## alpha-Tocopherol

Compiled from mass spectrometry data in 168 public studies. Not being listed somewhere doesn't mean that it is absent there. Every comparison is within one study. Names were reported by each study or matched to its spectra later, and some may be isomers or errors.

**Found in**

* blood plasma (Homo sapiens) | 30 studies
* blood serum (Mus musculus) | 15 studies
* blood serum (Homo sapiens) | 14 studies
* liver (Mus musculus) | 7 studies
* heart (Mus musculus) | 6 studies
* blood plasma (Rattus norvegicus) | 5 studies
* feces (Homo sapiens) | 4 studies
* blood plasma (Mus musculus) | 4 studies
* heart (Rattus norvegicus) | 4 studies
* liver (Rattus norvegicus) | 4 studies
* cerebrospinal fluid (Homo sapiens) | 3 studies
* feces (Mus musculus) | 3 studies
* kidney (Mus musculus) | 3 studies
* lung (Mus musculus) | 3 studies
* cecal contents (Mus musculus) | 3 studies
* shoot (Arabidopsis thaliana) | 2 studies
* skeletal muscle (Bos taurus) | 2 studies
* embryo (Hordeum vulgare) | 2 studies
* leaf (Lactuca sativa) | 2 studies
* skeletal muscle (Mus musculus) | 2 studies
* brain (Mus musculus) | 2 studies
* colon contents (Mus musculus) | 2 studies
* hippocampus (Rattus norvegicus) | 2 studies
* right ventricle (Rattus norvegicus) | 2 studies
* feces (microbial community with Homo sapiens) | 2 studies
* cultured cells (Acinetobacter johnsonii) | 1 study
* cultured cells (Acinetobacter radioresistens) | 1 study
* eggs (Aedes albopictus) | 1 study
* seedling (Arabidopsis thaliana) | 1 study
* inflorescence (Arabidopsis thaliana) | 1 study
* leaf (Arabidopsis thaliana) | 1 study
* root (Arabidopsis thaliana) | 1 study
* cultured cells (Auxenochlorella protothecoides) | 1 study
* blood serum (Bos indicus) | 1 study
* blood plasma (Bos taurus) | 1 study
* uterine fluid (Bos taurus) | 1 study
* biceps femoris muscle (Canis lupus familiaris) | 1 study
* long digital extensor muscle (Canis lupus familiaris) | 1 study
* MDCK cells (Canis lupus familiaris) | 1 study
* milk (Capra hircus) | 1 study
* edible part (Capsicum annuum) | 1 study
* whole larvae (Centroptilum triangulifer) | 1 study
* edible part (Daucus carota) | 1 study
* feces (Felis catus) | 1 study
* edible part (Fragaria x ananassa) | 1 study
* fruit (Fragaria x ananassa) | 1 study
* pancreas (Homo sapiens) | 1 study
* breast (Homo sapiens) | 1 study
* scalp (Homo sapiens) | 1 study
* sputum (Homo sapiens) | 1 study
* pancreatic cyst fluid (Homo sapiens) | 1 study
* blood (Homo sapiens) | 1 study
* induced neurons (Homo sapiens) | 1 study
* PC-3 cells (Homo sapiens) | 1 study
* K562 cells (Homo sapiens) | 1 study
* breast milk (Homo sapiens) | 1 study
* blood serum (Homo sapiens with Plasmodium falciparum) | 1 study
* liver (Homo sapiens) | 1 study
* feces (Homo sapiens with microbial community) | 1 study
* fallopian tube epithelial cells (Homo sapiens) | 1 study
* ovarian cancer cells (Homo sapiens) | 1 study
* cerebellum (Homo sapiens) | 1 study
* inferior temporal gyrus (Homo sapiens) | 1 study
* urine (Homo sapiens) | 1 study
* rectal tumor (Homo sapiens) | 1 study
* red blood cells (Homo sapiens) | 1 study
* HEK293 cells (Homo sapiens) | 1 study
* iPSC-derived microglia (Homo sapiens) | 1 study
* seed (Lens culinaris) | 1 study
* edible part (Malus domestica) | 1 study
* fruit (Malus domestica) | 1 study
* blood plasma (Mirounga angustirostris) | 1 study
* brown adipose tissue (Mus musculus) | 1 study
* small intestinal content (Mus musculus) | 1 study
* hindbrain (Mus musculus) | 1 study
* NIH-3T3 cells (Mus musculus) | 1 study
* glioblastoma neurospheres (Mus musculus) | 1 study
* placenta (Mus musculus) | 1 study
* heart left ventricle (Mus musculus) | 1 study
* cecal contents (Mus musculus with Clostridioides difficile) | 1 study
* blood serum (Mus musculus with Pseudomonas aeruginosa) | 1 study
* blood (Mus musculus) | 1 study
* bone marrow-derived macrophages (Mus musculus) | 1 study
* small intestine contents (Mus musculus) | 1 study
* cecal contents (Mus musculus with Clostridium sporogenes) | 1 study
* feces (Mus musculus with Clostridium sporogenes) | 1 study
* urine (Mus musculus) | 1 study
* cecal contents (Mus musculus with Bacteroides thetaiotaomicron with Clostridium sporogenes with Escherichia coli) | 1 study
* cecal contents (Mus musculus with Bacteroides thetaiotaomicron with Clostridium sporogenes with Escherichia coli with Clostridioides difficile) | 1 study
* blood plasma (Mus musculus with Plasmodium chabaudi) | 1 study
* cecum (Mus musculus with Escherichia coli) | 1 study
* cecum (Mus musculus) | 1 study
* spleen B cells (Mus musculus) | 1 study
* cultured kidney cells (Mus musculus) | 1 study
* colon mucosa (Mus musculus) | 1 study
* stomach contents (Mus musculus) | 1 study
* proximal small intestine contents (Mus musculus) | 1 study
* mid small intestine contents (Mus musculus) | 1 study
* distal small intestine contents (Mus musculus) | 1 study
* bronchoalveolar lavage fluid (Mus musculus) | 1 study
* cerebral cortex (Mus musculus) | 1 study
* edible part (Musa acuminata) | 1 study
* leaf (Nicotiana tabacum) | 1 study
* leaf (Nicotiana tabacum with Cucumber mosaic virus) | 1 study
* edible part (Ocimum basilicum) | 1 study
* leaf (Ocimum basilicum) | 1 study
* edible part (Olea europaea) | 1 study
* leaf (Oryza sativa) | 1 study
* caryopsis (Oryza sativa) | 1 study
* grain (Oryza sativa) | 1 study
* rumen fluid (Ovis aries) | 1 study
* leaf (Panicum maximum) | 1 study
* fruit (Phoenix dactylifera) | 1 study
* leaf (Populus tremula x Populus tremuloides) | 1 study
* edible part (Prunus persica) | 1 study
* edible part (Pyrus communis) | 1 study
* duodenum (Rattus norvegicus) | 1 study
* ileum (Rattus norvegicus) | 1 study
* amniotic fluid (Rattus norvegicus) | 1 study
* blood serum (Rattus norvegicus) | 1 study
* esophageal epithelium (Rattus norvegicus) | 1 study
* kidney (Rattus norvegicus) | 1 study
* lung (Rattus norvegicus) | 1 study
* brown adipose tissue (Rattus norvegicus) | 1 study
* ovary (Solanum lycopersicum) | 1 study
* edible part (Solanum lycopersicum) | 1 study
* fruit (Solanum lycopersicum) | 1 study
* edible part (Spinacia oleracea) | 1 study
* feces (Sus scrofa) | 1 study
* feces (Sus scrofa with Escherichia coli) | 1 study
* blood plasma (Tamiasciurus hudsonicus) | 1 study
* seed (Vigna unguiculata) | 1 study
* shoot (Zea mays) | 1 study
* feces (microbial community with Canis lupus familiaris) | 1 study

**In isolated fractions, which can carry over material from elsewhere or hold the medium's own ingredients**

* cultured cells, culture medium (Acinetobacter johnsonii) | 1 study
* cultured cells, culture medium (Acinetobacter radioresistens) | 1 study

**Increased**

* db/db diabetic vs db/m control, both at daytime (ZT5), in EDTA blood plasma of 10-month-old male db/db mice vs EDTA blood plasma of 10-month-old male db/m mice: 2.1-fold (n=4)
* Plasmodium chabaudi infection vs uninfected, in plasma of female NZO/HILtJ mice: 4.1-fold (n=10)
* mdx vs wild type, both after scruff stress, in blood plasma of adult male C57BL/10 wild-type and mdx mice: 15-fold (n=8)
* antibiotic cocktail vs normal drinking water, both exposed to air, in serum of adult male C57BL/6J mice: 1.6-fold (n=7)
* fldC mutant vs wild-type Clostridium sporogenes colonization, in serum of germ-free Swiss Webster mice mono-colonized with Clostridium sporogenes: 2-fold (n=5)
* STZ plus high-fat diet (STAM) vs control at 7 weeks of age, in serum of male C57BL/6 STAM-model mice at 7 weeks of age: 3.1-fold (n=5)
* high-fat diet vs normal diet, in serum of 6-week-old female CB-17 SCID mice: 2-fold (n=5)
* specific-pathogen-free microbiota vs germ-free, in feces of adult C57BL/6 mice: 3-fold (n=6)
* drought for 14 days vs well-watered, hda6 mutant, in rosette leaves of 3-week-old Arabidopsis thaliana Col-0 (DR5 line) plants: 2.4-fold (n=4)
* 12 h vs 2 min after shift from high CO2 to ambient air, in shoots of 2-week-old Arabidopsis thaliana Col plants grown under high CO2: 2.6-fold (n=3)
* nitrogen deficiency vs nitrogen sufficient, both well watered, in shoots of Arabidopsis thaliana accession Col-0: 1.6-fold (n=6)
* nitrogen deficiency vs nitrogen sufficient, both well watered, in shoots of Arabidopsis thaliana accession Bur-0: 2.3-fold (n=7)
* combined drought and nitrogen deficiency vs well watered nitrogen sufficient, in shoots of Arabidopsis thaliana accession Bur-0: 2-fold (n=7)
* nitrogen deficiency vs nitrogen sufficient, both well watered, in shoots of Arabidopsis thaliana accession Cvi-0: 1.6-fold (n=7)
* pasture-finished vs grain-finished, in cooked pectoralis profundus muscle of Black Angus cattle: 3.5-fold (n=18)
* grass-fed (pasture-finished) vs grain-fed, in longissimus dorsi muscle (ribeye) of Black Angus cattle: 3-fold (n=8)

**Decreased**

* necrotizing soft-tissue infection vs non-infected controls, in human EDTA blood plasma: 1.6-fold (n=24)
* Fads2 knockout vs wild type, in brown adipose tissue of 8-10 week old male C57BL/6J mice: 6.5-fold (n=3)
* cultivar Kasalath (indica) vs cultivar Nipponbare (japonica), in mature seeds (caryopses) of rice: 9.5-fold (n=4)
* day 6 vs day -1 in sham-dosed controls, in feces of weaned piglets: 13-fold (n=4)
* db/db vs WT, both exposed to room air, in lungs of 10-week-old female db/db mice vs lungs of 10-week-old female WT C57BL/6J mice: 1.9-fold (n=8)
* pollination vs no pollination at 2 days after anthesis, wild type, in ovaries of Micro-Tom tomato plants: 2.6-fold (n=6)
* procera mutant vs wild type, 2 days after anthesis, no pollination, in ovaries of Micro-Tom tomato plants: 2.7-fold (n=6)
* malnourished diet vs control isocaloric diet, in small intestinal fecal contents from female C57BL/6 mice: 4.7-fold (n=4)
* cows that later developed metritis vs cows that did not, at calving, in uterine fluid of Holstein dairy cows: 1.7-fold (n=52)
* cows with metritis vs matched cows without metritis, on the day of metritis diagnosis, in uterine fluid of Holstein dairy cows: 2.1-fold (n=52)